# 3-hydroxy-3-methylglutaryl-CoA lyase, cytoplasmic (HMGCLL1), Homo sapiens

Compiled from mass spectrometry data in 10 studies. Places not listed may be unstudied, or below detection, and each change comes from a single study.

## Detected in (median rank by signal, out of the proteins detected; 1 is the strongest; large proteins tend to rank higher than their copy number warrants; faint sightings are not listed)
SEM cells: no. 3200 of 8100 (1 study)
Kasumi-1 cells: no. 2500 of 4500 (1 study)
U937 cells: no. 2600 of 4400 (1 study)
THP-1 macrophages (Homo sapiens with Vaccinia virus): no. 4400 of 7200 (1 study)
prefrontal cortex: no. 5000 of 8500 (1 study)
Calu-3 cells (Homo sapiens with Severe acute respiratory syndrome coronavirus 2): no. 4700 of 7400 (1 study)
THP-1 macrophages: no. 4700 of 7100 (1 study)
SH-SY5Y cells: no. 5500 of 8700 (1 study)

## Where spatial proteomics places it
plasma membrane (UniProt gives cytoplasm and cytosol): iNeurons

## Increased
cortical organoids (IDMA medium) vs undifferentiated iPSCs — 10-week cortical organoids differentiated from human induced pluripotent stem cells vs human induced pluripotent stem cells (UCLiOO017-A-1 line) — quantified only in IDMA organoid (n=3)
day 14 of neuronal induction vs undifferentiated iPSCs — human iPSC-derived cells carrying doxycycline-inducible NGN2, cultured feeder-free — quantified only in Day 14 neurons (n=3)
MVA infection (12 h) vs mock-infected (12 h) — PMA-differentiated human THP-1 macrophages — 1.3-fold (n=2)
MVA infection with cytosine arabinoside (12 h) vs mock-infected (12 h) — PMA-differentiated human THP-1 macrophages — 1.3-fold (n=2)

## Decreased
Sertoli cell only syndrome vs obstructive azoospermia with normal spermatogenesis — formalin-fixed paraffin-embedded testis biopsies from men with azoospermia — 4.5-fold (n=9)